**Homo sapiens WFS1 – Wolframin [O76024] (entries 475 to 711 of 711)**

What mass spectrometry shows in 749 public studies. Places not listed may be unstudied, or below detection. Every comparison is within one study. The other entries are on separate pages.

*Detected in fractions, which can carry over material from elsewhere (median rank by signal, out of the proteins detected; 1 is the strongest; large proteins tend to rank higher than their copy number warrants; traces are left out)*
* Huh7 cells, cytoplasm: rank 1100 of 5700 (1 study)
* hippocampus, RIPA buffer extract: rank 910 of 4200 (1 study)
* HCT116 cells, membranes: rank 710 of 2400 (1 study)
* PNT2 cells, membranes: rank 820 of 3000 (1 study)
* cerebral cortex, microvessels: rank 1200 of 6100 (1 study)
* cerebral cortex, synaptoneurosomes: rank 1100 of 5400 (1 study)
* retina, RIPA buffer extract: rank 1100 of 4600 (1 study)
* glioblastoma cells, mitochondria-associated membranes: rank 1400 of 7500 (1 study)
* HEK293T cells, microsomes: rank 1400 of 6400 (1 study)
* metastatic melanoma tissue, extracellular vesicles: rank 1400 of 6000 (1 study)
* fibroblasts, nucleus (Homo sapiens with Murine respirovirus): rank 1500 of 6600 (1 study)
* fibroblasts, nucleus: rank 1500 of 6600 (1 study)
* retina, lysis buffer extract: rank 1200 of 4400 (1 study)
* angular gyrus, Sarkosyl-soluble fraction: rank 1200 of 4000 (1 study)
* SK-N-BE(2)-C cells, plasma membrane: rank 1400 of 4900 (1 study)
* angular gyrus, sarkosyl-insoluble fraction: rank 1700 of 7500 (1 study)
* RPE1 cells, chromatin: rank 1400 of 4600 (1 study)
* HCT116 cells, nucleus: rank 1400 of 4700 (1 study)
* iPSC-derived cardiac fibroblast matrix, decellularized extracellular matrix: rank 1600 of 5700 (1 study)

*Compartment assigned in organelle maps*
* endoplasmic reticulum: MRC-5 cells, fibroblasts, HFFF2 cells, U2OS cells, liver, HEK293 cells, SGBS adipocytes, iNeurons, CFBE41o- cells, A549 cells

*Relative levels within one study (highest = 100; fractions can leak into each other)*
* central nervous system cancer cell lines 100, urinary tract cancer cells 89, breast cancer cell lines 72, pleura cancer cell lines 66, down to haematopoietic and lymphoid cancer cell lines 20
* PC-3 cells 100, RERF-LC-KJ cells 12
* HBMEC/ciB cells crude membranes 100, HBMEC/ciB cells plasma membrane 73, hCMEC/D3 cells crude membranes 29, hCMEC/D3 cells plasma membrane 20
* HCC1419 cells 100, T47D cells 96, BT-20 cells 78, MCF7 cells 61, down to CAL-51 cells 36
* SUM185PE cells 100, MDA-MB-231 cells 57, MDA-MB-468 cells 57, BT-549 cells 56, down to HCC1599 cells 34
* liver sinusoidal endothelial cells 100, hepatocytes 86, hepatic stellate cells 85, Kupffer cells 4
* foreskin fibroblasts 100, induced pluripotent stem cells 51, embryoid bodies 48
* induced pluripotent stem cells 100, HT-29 cells 86, RKO cells 35
* SK-MEL-1 cells 100, SK-MEL-3 cells 14, RPMI-7951 cells 7, G-361 cells 5, down to A375 cells 2
* NALL-1 cells 100, CCRF-HSB-2 cells 95, CCRF-CEM cells 89, TMD5 cells 73, down to SEM cells 10
* TT cells 100, SU.86.86 cells 67, KYSE-270 cells 60, COR-L24 cells 21
* fractions of trophectoderm stem cells: nanovesicles 100, whole 29
* adipocytes 100, white adipose tissue 68, stromal vascular fraction 40
* U2OS cells 100, RPE1 cells 93, HCT116 cells 47, HEK293T cells 40
* Huh7 cells 100, PLC/PRF/5 cells 51, HepG2 cells 50, PH5CH hepatocytes 38, down to SNU-387 cells 17
* MCF7 cells 100, NCI-H1975 cells 83, NCI-H2030 cells 75, SK-MEL-2 cells 33, down to A431 cells 11
* PANC-1 cells 100, Panc 10.05 cells 13, AsPC-1 cells 12, MIA PaCa-2 cells 11, down to HPAC cells 4
* GAMG cells 100, HepG2 cells 61, U2OS cells 27, LNCaP cells 19, down to RKO cells 1
* Huh7 cells 100, PLC/PRF/5 cells 51, HepG2 cells 49, PH5CH cells 38, down to SNU-387 cells 17
* NCI-H23 cells culture medium 100, NCI-H1437 cells culture medium 30, NCI-H1975 cells culture medium 26
* astrocytes 100, GIN31 cells 49, GIN8 cells 42, GIN28 cells 38
* KURAMOCHI cells 100, CaOV3 cells 70, ES-2 cells 70, OVSAHO cells 65, down to A2780 cells 30
* T47D cells mitochondria 100, MDA-MB-231 cells mitochondria 19, MCF-12F cells mitochondria 9
* fractions of HEK293T cells: REEP5-positive ER membrane vesicles 100, microsomes 11, whole 6
* fractions of HEK293T cells: SEC61b-positive ER membrane vesicles 100, microsomes 17, whole 9
* fractions of MDA-MB-231 cells: motile vesicles 100, blebbisomes 50, large extracellular vesicles 39, small extracellular vesicles 5

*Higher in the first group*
* human 1BR3-hTERT immortalized fibroblasts; 6 Gy irradiation (48 h) vs untreated, in PBRM1 knockout cells: 1.4-fold (n=2)
* human A431 epidermoid carcinoma cells; gefitinib (48 h) vs untreated, both with BCL6 siRNA: 1.3-fold (n=3)
* human A549 cells; PR8 virus with NS1 F103/M106 infection vs mock: 2-fold (n=6)
* human A549 lung adenocarcinoma cells expressing ACE2 and H2B-mRFP, infected with SARS-CoV-2; MDM2 knockout vs non-targeting control, both infected with SARS-CoV-2: 2.2-fold (n=4)
* human bone marrow-derived mesenchymal stromal cells expanded in culture; adipogenic differentiation (14 days) vs undifferentiated: 3-fold (n=5)
* human BT-549 breast cancer cells vs human MCF-10A breast epithelial cells; BT-549 triple-negative breast cancer cells vs non-tumorigenic MCF-10A cells: 1.6-fold (n=9)
* human Calu-3 lung adenocarcinoma cells; alpha variant SARS-CoV-2 (7 days) vs not infected: 1.4-fold (n=3)
* colorectal carcinoma tissue vs colorectal adenoma tissue; colorectal cancer vs adenoma: 1.5-fold (n=30)
* cultured human cells (FamC set); Torin plus ATR inhibitor vs Torin alone: 1.6-fold (n=4)
* cultured human cells (FamB set); Torin plus ATR inhibitor vs Torin alone: 1.4-fold (n=4)
* cultured human cells; FBL knockdown vs scrambled control, 48 h: 1.6-fold (n=3)
* cultured human cells; FBL knockdown vs scrambled control, 96 h: 1.8-fold (n=3)
* cultured human cells; STM METTL3 inhibitor vs DMSO: 1.4-fold (n=4)
* human neocortex-derived neuroepithelial stem cell cultures; 30 days of differentiation vs undifferentiated stem cells: 1.9-fold (n=3)
* human neocortex-derived neuroepithelial stem cell cultures; 60 days of differentiation vs undifferentiated stem cells: 1.9-fold (n=3)
* human neocortex-derived neuroepithelial stem cell cultures; 90 days of differentiation vs undifferentiated stem cells: 2.3-fold (n=3)
* human neocortex-derived neuroepithelial stem cell cultures; 120 days of differentiation vs undifferentiated stem cells: 2.4-fold (n=2)
* adipocytes differentiated in culture from stromal vascular fraction cells of human subcutaneous adipose tissue; rosiglitazone vs solvent control: 2.6-fold (n=7)
* human EW-22 Ewing sarcoma cells with doxycycline-inducible EWSR1-FLI1 shRNA; doxycycline-induced EWSR1-FLI1 knockdown vs untreated: 1.6-fold (n=3)
* patient-derived GNS166 glioma stem cells cultured as adherent neural stem cell cultures; 5 µM FRB44 vs untreated: 1.7-fold (n=4)
* patient-derived GNS166 glioma stem cells cultured as adherent neural stem cell cultures; 5 µM FRB56 vs untreated: 1.8-fold (n=4)
* human GSC456 glioblastoma stem cells; YRDC knockdown vs control knockdown, both in high threonine medium: 1.4-fold (n=4)
* human HCC827 lung adenocarcinoma cells; gefitinib-resistant HCC827/GR vs parental HCC827: 4.3-fold (n=3)
* human HCT116 colorectal cancer cells; BRG1 knockout after 8 months vs early time point: 1.3-fold (n=2)
* human HEK293 cells; ATP5F1B knockout vs wild type: 1.6-fold (n=3)
* human HEK293T cells; chronic heat stress 39 °C for 4 days vs 37 °C, wild type: 1.7-fold (n=3)
* human HEK293T cells; chronic heat stress 39 °C for 4 days vs 37 °C, Hsp90α knockout: 1.8-fold (n=3)
* human HFF-1 foreskin fibroblasts; HCMV infection (48 h) vs mock, in wild-type cells: 1.6-fold (n=4)
* human hTERT RPE-1 retinal pigment epithelial cells; ionizing radiation-induced senescence vs proliferating cells: 2.4-fold (n=4)
* NP-40-insoluble fraction of human IMR90 lung fibroblasts; replicative senescent vs proliferative: 1.6-fold (n=4)
* NP-40-soluble fraction of human IMR90 lung fibroblasts; replicative senescent vs proliferative: 1.6-fold (n=4)
* NP-40-soluble fraction of human IMR90 lung fibroblasts; replicative senescent vs proliferative, both ATP-supplemented: 1.6-fold (n=4)
* total lysate of human IMR90 lung fibroblasts; replicative senescent vs proliferative: 1.6-fold (n=4)
* induced hepatocytes differentiated from human iPSCs in culture vs human induced pluripotent stem cells; induced hepatocytes vs iPSCs, both control: 1.5-fold (n=5)
* H9 human embryonic stem cells differentiating into induced neurons by NGN2 induction; day 1 vs day 0 of neuronal differentiation: 1.3-fold (n=2)
* H9 human embryonic stem cells differentiating into induced neurons by NGN2 induction; day 2 vs day 0 of neuronal differentiation: 1.7-fold (n=2)
* H9 human embryonic stem cells differentiating into induced neurons by NGN2 induction; day 4 vs day 0 of neuronal differentiation: 1.4-fold (n=2)
* H9 human embryonic stem cells differentiating into induced neurons by NGN2 induction; day 6 vs day 0 of neuronal differentiation: 1.5-fold (n=2); this study has 3 more such comparisons
* human H9 embryonic stem cell-derived induced neurons at day 20 of differentiation; ATG12 knockout vs wild type: 1.4-fold (n=4)
* human iPSC-derived cardiomyocytes; day 60 vs day 5 of maturation, wild type: 5.4-fold (n=3)
* human iPSC-derived cardiomyocytes; day 60 vs day 5 of maturation, cTnC D65A mutant: 12-fold (n=3)
* macrophages differentiated from human induced pluripotent stem cells; IL-4 (48 h) vs untreated: 2.7-fold (n=3)
* human NGN3-inducible iPSC-derived neurons (NGN3m line) differentiated in culture; day 5 vs day 0 of doxycycline-induced NGN3 differentiation: 2.6-fold (n=3)
* human NGN3-inducible iPSC-derived neurons (NGN3m line) differentiated in culture; day 5 vs day 3 of doxycycline-induced NGN3 differentiation: 2.6-fold (n=3)
* human Ff-I01 iPSCs differentiated into hepatocyte-like cells in 2D culture; day 4 of differentiation vs day 0 iPSCs: 1.6-fold (n=2)
* human Ff-I01 iPSCs differentiated into hepatocyte-like cells in 2D culture; day 7 of differentiation vs day 0 iPSCs: 1.7-fold (n=3)
* human Ff-I01 iPSCs differentiated into hepatocyte-like cells in 2D culture; day 9 of differentiation vs day 0 iPSCs: 1.6-fold (n=3)
* human Ff-I01 iPSCs differentiated into hepatocyte-like cells in 2D culture; day 11 of differentiation vs day 0 iPSCs: 2.1-fold (n=3); this study has 3 more such comparisons
* immortalized human KM155C25 skeletal muscle satellite cells; differentiation day 3 (72 h) vs proliferating myoblasts (day -1): 1.5-fold (n=3)
* immortalized human KM155C25 skeletal muscle satellite cells; differentiation day 4 (96 h) vs proliferating myoblasts (day -1): 1.6-fold (n=3)
* liver tissue from patients with hepatocellular carcinoma; hepatocellular carcinoma tumor vs adjacent non-tumor tissue: 2.5-fold (n=124)
* human LNCaP prostate cancer cells vs human RWPE-1 benign prostate epithelial cells; LNCaP prostate cancer cells vs benign RWPE-1 cells, both in MEM: 3-fold (n=3)
* human LNCaP cells grown in charcoal-stripped serum medium; 10 nM R1881 vs ethanol vehicle: 1.7-fold (n=3)
* human LNCaP cells; compound T (48 h) vs DMSO: 1.5-fold (n=3)
* human LUHMES cells differentiated towards neurons in culture; day 15 of differentiation vs day 0, wild type: 3-fold (n=3)
* human MCF10A cells; TGF-β1 (10 days) vs untreated: 1.3-fold (n=2)
* human MCF7 breast cancer cells; STARD7 shRNA knockdown vs control shRNA: 1.5-fold (n=3)
* human MCF7 breast cancer cells; long-term estrogen-deprived (LTED) cells in their own estrogen-free medium vs parental cells in normal medium: 1.5-fold (n=3)
* human MDA-MB-231 breast cancer cells; palbociclib (7 days) vs DMSO, in serum-containing medium: 2.5-fold (n=2)
* human MDA-MB-231 breast cancer cells; palbociclib (7 days) vs DMSO, serum-free medium for the last 24 h: 2.3-fold (n=3)
* human mesenchymal stem cells during induced adipogenic differentiation; day 2 vs day 0 of adipogenic induction, no inhibitor: 1.9-fold (n=3)
* human MM.1S multiple myeloma cells; E14 (1 µM, 18 h) vs DMSO: 4.5-fold (n=4)
* human OCI-Ly8 diffuse large B cell lymphoma cells; DOT1L inhibitor plus EZH2 inhibitor vs DMSO: 1.9-fold (n=4)
* human PANC-1 pancreatic cancer cells; RMC-7977 (168 h) vs DMSO: 1.8-fold (n=3)
* human PaTu-8902 pancreatic cancer cells; 500 nM brequinar (7 days) vs DMSO: 1.9-fold (n=3)
* human PaTu-8902 pancreatic cancer cells; 5 uM brequinar (7 days) vs DMSO: 2-fold (n=3)
* human PaTu-8988T pancreatic cancer cells; 5 uM brequinar (24 h) vs DMSO: 1.3-fold (n=3)
* human PC3 prostate cancer cells vs human RWPE-1 benign prostate epithelial cells; PC3 prostate cancer cells vs benign RWPE-1 cells, both in MEM: 5.1-fold (n=3)
* human ReNcell neural stem cells differentiated into neurons; day 8 vs day 0 of neuronal induction, 2D culture: 1.9-fold (n=2)
* human ReNcell neural stem cells differentiated into neurons; day 18 vs day 0 of neuronal induction, 2D culture: 2.3-fold (n=2)
* human RPE1 cells arrested in G1 with palbociclib; palbociclib 6 days vs 2 days: 1.3-fold (n=3)
* human RPE1 cells arrested in G1 with palbociclib; palbociclib alone (enlarged) vs palbociclib plus Torin1 for 6 days: 2.5-fold (n=3)
* human RPE1 cells arrested in G1 with palbociclib; enlarged cells vs contact-inhibited cells, both in palbociclib for 6 days: 1.8-fold (n=3)
* human SH-SY5Y neuroblastoma cells; FT671 vs DMSO, undifferentiated: 2.9-fold (n=3)
* human SH-SY5Y neuroblastoma cells; retinoic acid in 10% FBS for 6 days vs undifferentiated: 4.6-fold (n=3)
* human SH-SY5Y neuroblastoma cells; retinoic acid then retinoic acid plus TPA in 10% FBS for 6 days vs undifferentiated: 3.2-fold (n=3)
* human SH-SY5Y neuroblastoma cells; retinoic acid in 3% FBS for 6 days vs undifferentiated: 3.4-fold (n=3)
* human SK-ES-1 Ewing sarcoma cells with doxycycline-inducible EWSR1-FLI1 shRNA; doxycycline-induced EWSR1-FLI1 knockdown vs untreated: 1.6-fold (n=3)
* human SU-DHL-6 diffuse large B cell lymphoma cells; DOT1L inhibitor plus EZH2 inhibitor vs DMSO: 1.8-fold (n=4)
* human SUM159 breast cancer cells; MZ1-resistant vs parental: 2.2-fold (n=4)
* human SW620 colorectal adenocarcinoma cells vs human SW480 colorectal adenocarcinoma cells; SW620 vs SW480 cells: 1.4-fold (n=3)
* human VCaP prostate cancer cells after 2 days in hormone-deprived medium; 1 nM R1881 for 28 h vs DMSO: 1.9-fold (n=3)
* human WI-38 fibroblast cells; aging vs control: 2.5-fold

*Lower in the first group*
* human A1847 ovarian cancer cells; dBET6-resistant vs parental: 1.5-fold (n=4)
* adrenal gland tissue from children; adrenocortical tumour vs normal adrenal tissue: 2.2-fold (n=32)
* primary normal human bronchial epithelial cells (NHBE) grown in culture; SARS-CoV-2 infection vs mock, both vehicle-treated: 1.8-fold (n=6)
* human Calu-3 cells; SARS-CoV-2 infection (24 h) vs mock: 1.3-fold (n=3)
* differentiated epithelial cells of human colon organoids grown in vitro vs stem cells of human colon organoids grown in vitro; differentiated cells vs stem cells: 2.6-fold (n=3)
* goblet cells of human colon organoids grown in vitro vs stem cells of human colon organoids grown in vitro; goblet cells vs stem cells: 1.6-fold (n=3)
* 10-week cortical organoids differentiated from human induced pluripotent stem cells vs human induced pluripotent stem cells (UCLiOO017-A-1 line); cortical organoids (IDMA medium) vs undifferentiated iPSCs: 1.9-fold (n=3)
* 10-week cortical organoids differentiated from human induced pluripotent stem cells vs human induced pluripotent stem cells (UCLiOO017-A-1 line); cortical organoids (BrainPhys medium) vs undifferentiated iPSCs: 1.9-fold (n=3)
* human CRL-1620 brain cancer cells; Plasmax vs DMEM culture medium: quantified only in DMEM (n=3)
* human CRL-1620 brain cancer cells; Plasmax vs EMEM culture medium: quantified only in EMEM (n=3)
* cultured human cells (FamC set); Torin vs DMSO: 1.6-fold (n=4)
* cultured human cells (FamB set); Torin vs DMSO: 1.5-fold (n=4)
* hepatic progenitor cells (day 9 of differentiation) derived from human embryonic stem cells; HNF4A DNA-binding domain deletion vs wild type, at day 9: 2-fold (n=4)
* immature hepatocytes (day 16 of differentiation) derived from human embryonic stem cells; HNF4A DNA-binding domain deletion vs wild type, at day 16: 1.5-fold (n=4)
* infrarenal abdominal aorta tissue from human adults; aneurysm tissue without thrombus vs control aorta: 2.6-fold (n=5)
* laser-microdissected inner epidermis (excluding stratum corneum) of human skin biopsies; lesional psoriasis skin vs healthy control skin: 1.7-fold (n=8)
* macrophages differentiated from human induced pluripotent stem cells; IFNγ plus LPS vs IL-4 (48 h): 4.1-fold (n=3)
* human KOLF2.1J iPSCs differentiated into neurons in culture; day 10 of neuronal differentiation vs undifferentiated iPSCs: 1.6-fold (n=5)
* human KOLF2.1J iPSCs differentiated into neurons in culture; day 14 of neuronal differentiation vs undifferentiated iPSCs: 1.7-fold (n=5)
* human KOLF2.1J iPSCs differentiated into neurons in culture; day 21 of neuronal differentiation vs undifferentiated iPSCs: 2.9-fold (n=5)
* human KOLF2.1J iPSCs differentiated into neurons in culture; day 28 of neuronal differentiation vs undifferentiated iPSCs: 3.1-fold (n=5)
* human jejunal enteroids derived from adult stem cells; basal-out suspension culture vs Matrigel culture, both in differentiation medium for 6 days: 2-fold (n=4)
* human jejunal enteroids derived from adult stem cells; apical-out suspension culture vs Matrigel culture, both in differentiation medium for 6 days: 2.1-fold (n=4)
* human JMSU1 bladder cancer cells; erdafitinib-resistant vs parental: 1.8-fold (n=3)
* lung tissue of non-small cell lung cancer patients; lung tumor vs normal tumor-adjacent tissue: 2.9-fold (n=25)
* human MDA-MB-435 cells; CPYPP (10 µM, 24 h) vs untreated: 1.5-fold (n=2)
* primary human monocyte-derived macrophages differentiated in vitro from blood CD14+ monocytes; M2a (M-CSF, then IL-4 and IL-13) vs M1 (GM-CSF, then LPS and IFN-γ): quantified only in M1 (n=4)
* human MP41 uveal melanoma cells expressing Cas9 with a doxycycline-inducible CDS2 sgRNA; doxycycline-induced CDS2 knockout vs DMSO vehicle: 1.8-fold (n=3)
* human OMM2.5 uveal melanoma cells expressing Cas9 with a doxycycline-inducible CDS2 sgRNA; doxycycline-induced CDS2 knockout vs DMSO vehicle: 1.5-fold (n=3)
* human PC-3 prostate cancer cells; β-boswellic acid (50 µM, 48 h) vs untreated: 1.5-fold (n=3)
* laser-microdissected cells from formalin-fixed prostate tissue of a patient with signet ring cell carcinoma; signet ring carcinoma cells vs non-cancerous epithelial cells: 2.7-fold (n=3)
* full-thickness skin biopsies from leg wounds of healthy older adults; 7 days after wounding vs 1 day after wounding: 1.4-fold (n=14)
* human SK-MEL-2 melanoma cells; CDS2 knockout vs control sgRNA: 2.4-fold (n=4)
* chromatin fraction of human U2OS cells; H2O2 (60 min) vs untreated: 1.6-fold (n=4)

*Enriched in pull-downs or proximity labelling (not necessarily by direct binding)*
* anti-FLAG pull-downs from human 293FT cells; FLAG-SPSB1 pull-down vs empty vector pull-down: 2.2-fold (n=4)
* anti-HA pull-downs from human A549 cells expressing HA-tagged viral proteins; HA-SARS-CoV-2 NSP6 pull-down vs control pull-down: quantified only in SARS2 NSP6 (n=4)
* anti-HA pull-downs of ER-enriched post-mitochondrial fractions from human A549 cells; calnexin-HA pull-down vs untagged-cell pull-down, mock-infected: quantified only in CNX-HA mock (n=6)
* biotinylated RNA pull-downs from human aortic smooth muscle cell lysate; NUDT6 lncRNA pull-down vs control RNA pull-down: 2.4-fold (n=6)
* GFP pull-downs from human cultured epithelial cells; TXNDC15-GFP pull-down vs control IP: 37-fold (n=2)
* neutravidin pull-downs of clicked probe-labeled proteins from human epithelial cancer cells; x-alk-IAA probe with UV vs DMSO vehicle: quantified only in x-alk-IAA UV (n=4)
* immunoprecipitates from DSP-crosslinked human HCT116 cells; anti-PDZD8 immunoprecipitation vs no-antibody control: 5.6-fold (n=3)
* immunoprecipitates from DSP-crosslinked human HCT116 cells; anti-Protrudin immunoprecipitation vs no-antibody control: 3.3-fold (n=3)
* antibody-guided proximity-labeling pull-downs from human HEK293T cells; anti-SSBP1 antibody vs control IgG: quantified only in SSBP1 antibody (n=3)
* antibody-guided proximity-labeling pull-downs from human HEK293T cells; anti-TOMM20 antibody vs control IgG: 4.7-fold (n=3)
* anti-GFP pull-downs from human HEK293T cells transiently expressing split-Venus fragments; FAM134C homodimer pull-down vs Venus fragments alone: quantified only in FAM134C homodimer (n=3)
* anti-GFP BiCAP pull-downs from human HEK293T cells co-expressing V1 and V2 constructs; FAM134B BiCAP pull-down vs control vector pull-down: 2.4-fold (n=3)
* anti-GFP BiCAP pull-downs from human HEK293T cells co-expressing V1 and V2 constructs; FAM134B BiCAP pull-down vs control vector pull-down, both with Torin 1: quantified only in FAM134B Torin (n=3)
* anti-FLAG pull-downs from human HEK293T cells co-expressing PLD3 and FICD; PLD3-FLAG pull-down vs untagged PLD3 control: quantified only in PLD3-FLAG bait (n=3)
* human HEK293T cells expressing EMC3-mScarlet epitope-tag constructs; ER-tag anti-HA IP vs control-tag IP: quantified only in ER IP (n=3)
* streptavidin pull-downs from ER membrane fractions of human HEK293T cells treated with oleic acid; TurboID-TMEM120A vs TurboID-NES: 4.8-fold (n=3)
* anti-FLAG pull-downs from human Huh7 cells expressing FLAG-tagged dengue virus envelope protein; E273T envelope pull-down vs control pull-down: 8.4-fold (n=3)
* GFP-Trap pull-downs from lentivirally transduced human HUVECs; mEGFP-SEC22B pull-down vs mEGFP alone pull-down: 17-fold (n=3)
* streptavidin pull-downs of biotinylated proteins from human MRC-5/hTERT lung fibroblasts expressing TurboID fusions; IFNAR1-TurboID vs Lyn11-GFP-TurboID, both with IFN-α2 for 20 min: quantified only in IFNAR1 20 min (n=3)
* streptavidin pull-downs of biotinylated proteins from human MRC-5/hTERT lung fibroblasts expressing TurboID fusions; IFNAR1-TurboID vs Lyn11-GFP-TurboID, both with IFN-α2 for 60 min: quantified only in IFNAR1 60 min (n=3)
* streptavidin pull-downs of biotinylated proteins from human MRC-5/hTERT lung fibroblasts expressing TurboID fusions; TYK2-TurboID vs TurboID-GFP-NES, no IFN-α2: 6.3-fold (n=3)
* streptavidin pull-downs of biotinylated proteins from human MRC-5/hTERT lung fibroblasts expressing TurboID fusions; TYK2-TurboID vs TurboID-GFP-NES, both with IFN-α2 for 20 min: quantified only in TYK2 20 min (n=3)
* streptavidin pull-downs of biotinylated proteins from human MRC-5/hTERT lung fibroblasts expressing TurboID fusions; TYK2-TurboID vs TurboID-GFP-NES, both with IFN-α2 for 120 min: quantified only in TYK2 120 min (n=3)
* streptavidin pull-downs from human RCC4 clear cell renal carcinoma cells expressing TurboID fusions; HILPDA-TurboID pull-down vs NES-TurboID pull-down: quantified only in HILPDA bait (n=2)
* streptavidin-enriched proteins from human SJSA-1 cells photo-crosslinked with clickable probes; probe 2 vs Navtemadlin alone without probe: quantified only in Probe 2 (n=4)
* biotin-neutravidin enrichments of photo-crosslinked, clicked proteins from human SJSA-1 osteosarcoma cells; probe PP-2 vs parent compound without probe: quantified only in probe (n=4)
* BioID proximity-labelled proteins from human T-REx HEK293 cells; NS2A BioID vs negative control: quantified only in NS2A (n=3)
* BioID proximity-labelled proteins from human T-REx HEK293 cells; NS2B BioID vs negative control: quantified only in NS2B (n=4)
* BioID proximity-labelled proteins from human T-REx HEK293 cells; NS4A BioID vs negative control: quantified only in NS4A (n=4)
* anti-GFP nanobody pull-downs from nuclear extracts of human U2OS cells; YFP-PML pull-down vs wild-type control pull-down, both untreated: 2.5-fold (n=4)
* anti-GFP nanobody pull-downs from nuclear extracts of human U2OS cells; YFP-PML pull-down vs wild-type control pull-down, both treated with 1 uM arsenic for 2 h: 3.8-fold (n=4)

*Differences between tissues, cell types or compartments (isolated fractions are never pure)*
* Homo sapiens; primary adipocytes vs stromal vascular fraction: 2.5-fold higher (n=7)
* Homo sapiens; blood outgrowth endothelial cells vs umbilical vein endothelial cells, both untreated: 2.4-fold higher (n=3)
* extracellular vesicles isolated by density gradient from postmortem brain tissue of individuals with Alzheimer's disease; density fraction 7 (mitochondria-enriched EVs) vs fraction 4 (endo-lysosomal-enriched EVs): 1.6-fold higher (n=8)
* washed milk fat globules from human breast milk; milk fat globule membrane fraction vs intact milk fat globules: 5.8-fold higher (n=12)
* Homo sapiens CD4+ T cells; membrane/organelle fraction vs cytosol, resting cells: 4.3-fold higher (n=3)
* cortical brain tissue of healthy adult humans; isolated cerebral vessels vs bulk cortical tissue: 4.3-fold higher (n=4)
* laser-microdissected epithelial cells from human fallopian tube lesions and high-grade serous carcinoma; FOXJ1-positive vs FOXJ1-negative epithelium: 1.6-fold higher (n=25)
* Homo sapiens; fibroblasts vs embryonic stem cells: 2.3-fold higher (n=3)
* laser-capture microdissected formalin-fixed lung tissue from humans; fibroblastic foci vs IPF alveoli: quantified only in IPF alveoli (n=12)
* Homo sapiens; fibroblasts vs iPSCs: 2-fold higher (n=3)
* Homo sapiens; foreskin fibroblasts vs H9 embryonic stem cells: 1.6-fold higher (n=3)
* Homo sapiens; foreskin fibroblasts vs HS980 embryonic stem cells: 1.5-fold higher (n=3)
* Homo sapiens foreskin fibroblasts; nuclear vs cytoplasmic fraction, mock-infected: 2.5-fold higher (n=3)
* Homo sapiens plasma membrane; HBMEC/ciB vs hCMEC/D3 plasma membrane: 3.5-fold higher (n=3)
* Homo sapiens; immortalized HCMEC/D3 cells vs primary HBMVEC: 2.5-fold lower (n=3)
* human HEK293T cells expressing cleavable epitope-tagged REEP5; microsomes vs cell lysate: 2-fold higher (n=3)
* human HEK293T cells expressing cleavable epitope-tagged SEC61b; microsomes vs cell lysate: 1.9-fold higher (n=3)
* Homo sapiens; Huh-7 Lunet hepatoma cells vs HEK293 cells: quantified only in Huh-7 Lunet (n=4)
* Homo sapiens; KURAMOCHI vs NIHOVCAR3 cells: 2.9-fold higher (n=6)
* extracellular vesicles from human MDA-MB-231 breast cancer cells; MoVes vs small EVs: 20-fold higher (n=3)
* Homo sapiens; islets vs exocrine tissue, non-pregnant: 3.2-fold higher (n=6)
* Homo sapiens; RKO cells vs iPSCs: 2.9-fold lower (n=3)
* Homo sapiens trophectoderm stem cells; extruded nanovesicles vs whole cell lysate: 2.9-fold higher (n=5)
* Homo sapiens; whole adipose tissue vs stromal vascular fraction: 1.8-fold higher (n=7)

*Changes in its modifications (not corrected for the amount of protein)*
* S235 phosphorylation (O76024): human BL-2 Burkitt lymphoma cells; 30 min anti-IgM stimulation vs unstimulated, both with DMSO solvent: 1.5-fold higher (n=2)
* S235 phosphorylation (O76024): human RPE-1 retinal pigment epithelial cells; DYRK1A(WT)-SFB overexpression vs parental: 1.9-fold higher (n=4)
* S235 phosphorylation (O76024): human RPE-1 retinal pigment epithelial cells; kinase-dead DYRK1A(K188R)-SFB vs wild-type DYRK1A-SFB overexpression: 2-fold lower (n=4)
* S235 phosphorylation (O76024): human SW-480 colorectal adenocarcinoma cells; LB-100 (4 µM, 12 h) vs untreated: 1.8-fold higher (n=4)
* S236 phosphorylation (O76024): human retinal pigment epithelial cells; USP7 inhibitor (4 h) vs untreated: 1.4-fold higher (n=2)
* S32 phosphorylation (O76024): human BT-474 cells; 10% serum (10 min) vs untreated: 2-fold lower (n=4)
* S32 phosphorylation (O76024): human coronary artery endothelial cells in culture; VEGFA (5 min) vs untreated: 4.8-fold higher (n=4)
* S32 phosphorylation (O76024): human coronary artery endothelial cells in culture; VEGFA (15 min) vs untreated: 5.5-fold higher (n=4)
* S32 phosphorylation (O76024): human HaCaT cells; 10% serum (10 min) vs untreated: 1.9-fold higher (n=4)
* S32 phosphorylation (O76024): human MIA PaCa-2 cells; 10% serum (10 min) vs untreated: 1.7-fold lower (n=4)
* S32 phosphorylation (O76024): human ML-1 cells; 10% serum (10 min) vs untreated: 1.6-fold higher (n=4)
* S32 phosphorylation (O76024): human OVCAR-8 ovarian cancer cells; brigatinib (2.5 µM, 24 h) vs untreated: 3.6-fold lower (n=3)
* S32 phosphorylation (O76024): human PANC-1 pancreatic carcinoma cells; vvDD-IL2 vaccinia virus infection vs mock: 1.3-fold lower (n=4)
* S32 phosphorylation (O76024): human retinal pigment epithelial cells; okadaic acid vs untreated: 1.3-fold higher (n=3)
* S32 phosphorylation (O76024): human RPE-1 retinal pigment epithelial cells; DYRK1A(WT)-SFB overexpression vs parental: 2.2-fold higher (n=4)
* S32 phosphorylation (O76024): human RPE-1 retinal pigment epithelial cells; kinase-dead DYRK1A(K188R)-SFB vs wild-type DYRK1A-SFB overexpression: 2.3-fold lower (n=4)
* S32 phosphorylation (O76024): human SW-480 colorectal adenocarcinoma cells; LB-100 (4 µM, 12 h) vs untreated: 1.9-fold higher (n=4)
* T30 phosphorylation (O76024): human ACHN kidney cancer cells with RICTOR shRNA vs human ACHN kidney cancer cells with scrambled shRNA; RICTOR shRNA vs scrambled shRNA, both not irradiated: 2.3-fold lower (n=4)
* T68 phosphorylation (O76024): human PANC-1 pancreatic carcinoma cells; vvDD-IL2 vaccinia virus infection vs mock: 1.5-fold higher (n=4)